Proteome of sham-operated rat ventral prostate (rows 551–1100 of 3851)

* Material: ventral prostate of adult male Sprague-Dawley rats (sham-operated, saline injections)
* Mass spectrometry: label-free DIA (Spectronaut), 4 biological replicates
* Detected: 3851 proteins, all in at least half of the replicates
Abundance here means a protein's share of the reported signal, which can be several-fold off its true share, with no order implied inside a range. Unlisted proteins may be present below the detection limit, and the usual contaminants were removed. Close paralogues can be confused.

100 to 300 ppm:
* Acbd3
* Aco1
* Acsf2
* Actn2
* Adk
* Aifm1
* Ak2
* Akr1a1
* Anxa7
* Apoa1
* Apoe
* Arfgap3
* Arl1
* Asah1
* Atp5mk
* Atp6v1b2
* B2RZA9
* B4galt1
* Ca1
* Ca2
* Capza1
* Cct2
* Cct6a
* Cct7
* Cd55
* Cmas
* Cp
* Creld2
* Cstb
* Ctnnb1
* Cyb5a
* Cyp27a1
* Dctn2
* Ddx1
* Dhcr7
* Dhx15
* Dicer1
* Dld
* Dlst
* Dnajc10
* Eci1
* Eef1b2
* Ehd2
* Ehd4
* Eif3e
* Eif3l
* Elavl1
* Eps8l2
* F1LN59
* Fhl1
* Fkbp4
* Flnb
* Glb1
* Glg1
* Got1
* Gpx3
* Hacd2
* Hid1
* Hp
* Iars1
* Ilk
* Impa1
* Ipo5
* Ivd
* Jup
* Kars1
* Lars1
* Lgals3
* Lss
* Mif
* Myo6
* Naca
* Ndufa9
* Ndufs3
* Ndufv2
* Nomo1
* Nono
* Npepps
* Npm1
* Nsfl1c
* Ogn
* Ola1
* Oxct1
* Pdcd6
* Pgm1
* Pigr
* Pmm2
* Prpf8
* Psma4
* Psma5
* Psmb1
* Psmb2
* Psmb3
* Psmd5
* Psmd6
* Q4V8E2
* Rab18
* Rars1
* Rer1
* Rnh1
* Rpia
* Rpl27
* Rpl30
* Rpl8
* Rps11
* Rps23
* Ruvbl2
* Scfd1
* Scp2
* Sec11a
* Sec23ip
* Sec24a
* Sec24d
* Sfxn3
* Skic2
* Slc25a12
* Slc25a13
* Slc25a4
* Srp54
* Srsf2
* Strbp
* Sucla2
* Suclg1
* Svs1
* Tars1
* Tmed3
* Trap1
* U2surp
* Upf1
* Usp5
* Vars1
* Vps13c
* Vps45

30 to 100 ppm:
* A0A096MJZ2
* A0A0G2JTK4
* A0A0G2JUJ9
* A0A0G2JWD6
* Aars1
* Abcd3
* Abce1
* Abcf1
* Abhd16a
* Acaa1b/Acaa1a
* Acaca
* Acacb
* Acadvl
* Acot2
* Acot5
* Acsl4
* Actl6a
* Actr1a
* Adpgk
* Ahsg
* Ak3
* Alad
* Ank3
* Anp32a
* Anp32b
* Anpep
* Ap1g1
* Ap2a1
* Ap2a2
* Ap3d1
* Ap3m2
* Apeh
* Apmap
* Aprt
* Arl8b
* Arpc1b
* Arpc3
* Arpc5
* Ascc3
* Asph
* Atic
* Atox1
* Atp6v1e1
* Atxn10
* Auh
* B5DF65
* B5DFI3
* Bag6
* Baiap2
* Banf1
* Bckdha
* Bdh1
* Bphl
* Bpnt2
* Cab39
* Cacybp
* Cad
* Cald1
* Capn1
* Carhsp1
* Cars1
* Cast
* Cat
* Cav1
* Ccar2
* Cct5
* Cd14
* Cdipt
* Cdk5rap3
* Chdh
* Clint1
* Clu
* Cnih4
* Cnot1
* Cobll1
* Cog2
* Cog4
* Col14a1
* Col15a1
* Col18a1
* Comt
* Cops4
* Coro1c
* Cox6c2
* Cox7a2l
* Cpne2
* Cpt1a
* Cpt2
* Cr1l
* Crk
* Crnkl1
* Csnk1a1
* Cwh43
* Cyfip1
* Cyp51a1
* Cyp7b1
* D3ZD09
* D4A746
* Dazap1
* Ddx3x
* Ddx46
* Ddx5
* Ddx6
* Decr1
* Dhrs4
* Dhx9
* Dmd
* Dnaja1
* Dnajc1
* Dnm1l
* Dnpep
* Dpm1
* Dpysl2
* Dpysl3
* Drg1
* Dsg2
* Echdc2
* Echdc3
* Echs1
* Ehd3
* Eif2b2
* Eif3d
* Eif3g
* Eif3i
* Eif4a3
* Eif5
* Eif5b
* Emc1
* Emc3
* Eml2
* Entpd1
* Epb41l2
* Erlec1
* Ero1a
* Esyt1
* Etf1
* Etfdh
* Exoc4
* F1LQW5
* Faf2
* Fam120a
* Farsa
* Fbl
* Fcgbpl1
* Fdft1
* Fetub
* Fh
* Fis1
* Flii
* Fuca1
* Fuca2
* Fzd7
* G3bp1
* Gars1
* Gfpt1
* Gfus
* Gla
* Glod4
* Glrx
* Gmds
* Gmppa
* Gmps
* Gnai2
* Golga2
* Golga3
* Golgb1
* Gpt2
* Grhpr
* Gspt1
* Gstm5
* Gstt2
* Hars1
* Hibadh
* Hint2
* Hk1
* Hmgb1
* Hmgcl
* Hmgcs1
* Hnrnpl
* Hsd17b12
* Htatip2
* Iars2
* Idh3a
* Ifih1
* Ilf2
* Ilf3
* Ilvbl
* Inhca
* Isoc1
* Itga6
* Itgb1
* Itgb4
* Itpa
* Itpr3
* Khsrp
* Kif5b
* Lactb
* Lama4
* Lama5
* Ldha
* Lmnb2
* LOC134486654
* Lonp1
* Lpcat3
* Lrpap1
* Lsm3
* Lta4h
* Lyz2
* M0R3V4
* Man1b1
* Man2c1
* Maoa
* Map2k1
* Mapk9
* Mat2b
* Matr3
* Mavs
* Mccc1
* Mccc2
* Mgat2
* Mon2
* Mospd2
* Mpst
* Msmb
* Mtap
* Mtch2
* Mthfd1
* Mtrex
* Mug1
* Myadm
* Mybbp1a
* Myh14
* Myo1c
* Myo5c
* Nagk
* Naxd
* Nbas
* Nckap1
* Ncln
* Ncstn
* Ndufb10
* Nedd4
* Niban2
* Nmt1
* Nop56
* Nop58
* Nsdhl
* Nsf
* Opa1
* Oplah
* Osbp
* Otub1
* Pafah1b2
* Pcbp2
* Pcca
* Pcmt1
* Pcyox1l
* Pdlim1
* Pdlim7
* Pdxk
* Pfas
* Pfkp
* Pgls
* Pgm2
* Pgrmc1
* Phgdh
* Pi4ka
* Pik3ap1
* Plaa
* Plch1
* Pls3
* Pof1b
* Polr2a
* Pon2
* Postn
* Ppgb
* Ppp1ca
* Ppp1r7
* Ppp2r2a
* Preb
* Prpf19
* Prrc1
* Psma2
* Psmb5
* Psmc4
* Psmd12
* Psmd4
* Psmd7
* Psmd8
* Ptgis
* Ptpn6
* Puf60
* Pycr1
* Q3MID6
* Q4QQS6
* Q5RJN0
* Q5U2S7
* Q5U2U8
* Q68FZ8
* Q6AXW2
* Q6AY58
* Q6AYS2
* Qsox1
* Qsox2
* Rab14
* Rab1b
* Rab5b
* Rap1a/Rap1b
* Rbbp7
* Rbm47
* Rbmxl1/Rbmxrtl
* Rida
* Rnpep
* Rpl10
* Rpl13a
* Rpl18a
* Rpl24
* Rpl27a
* Rpl3
* Rpl35a
* Rpl36
* Rtn4
* Rtraf
* Ruvbl1
* Sarg
* Sars1
* Sdf2l1
* Sdhb
* Sec13
* Sec16a
* Sec23a
* Serpinc1
* Serpinh1
* Sf1
* Sf3b1
* Sf3b2
* Sh3bgrl
* Skic3
* Skic8
* Slc25a1
* Slc25a22
* Slc25a24
* Slc35c1
* Slc3a2
* Slc4a1
* Snrnp200
* Snrpb/Snrpn
* Snrpd3
* Sntb2
* Spats2l
* Sptbn2
* Sqor
* Srp14
* Srp68
* Srsf6
* Srsf7
* Ssb
* St13
* Stat3
* Stim1
* Strap
* Suclg2
* Svs3b
* Synm
* Synpo2
* Tapbp
* Tcaf2c
* Tgfbi
* Thy1
* Timm13
* Timp1
* Tln2
* Tm9sf3
* Tmem167a
* Tmem214
* Tmem33
* Tmpo
* Tnpo1
* Tomm22
* Tomm40
* Top2b
* Tor1aip1
* Tpd52
* Tpd52l2
* Tpp2
* Trappc8
* Trip11
* Tst
* Ttc39a
* Twf1
* Txndc12
* Txnl1
* Ubap2
* Ube2v1
* Ubqln2
* Ubr4
* Uchl1
* Uchl5
* Ufd1
* Ufsp2
* Ugp2
* Uqcrb
* Uqcrfs1
* Usp14
* Usp9x
* Vps35
* Vwa5a
* Wars1
* Wfdc3
* Xdh
* Xpnpep1
* Xpo1
* Yars1
* Ybx1
* Yipf3
* Ywhab
* Ywhaq